dync1li2 Dynein light intermediate chain in Danio rerio

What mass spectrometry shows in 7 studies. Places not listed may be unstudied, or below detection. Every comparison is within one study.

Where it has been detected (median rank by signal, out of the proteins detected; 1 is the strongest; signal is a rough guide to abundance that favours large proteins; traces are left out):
  embryo — #910 of 3800 (1 study)
  ventricle — #1400 of 5000 (1 study)
  atrium — #1700 of 5300 (1 study)
  liver — #1800 of 5200 (1 study)
  sperm — #2100 of 4700 (1 study)
  eye — #1700 of 2700 (1 study)
  larval trunk — #2600 of 5700 (1 study)
  PAC2 cells — #3000 of 6400 (1 study)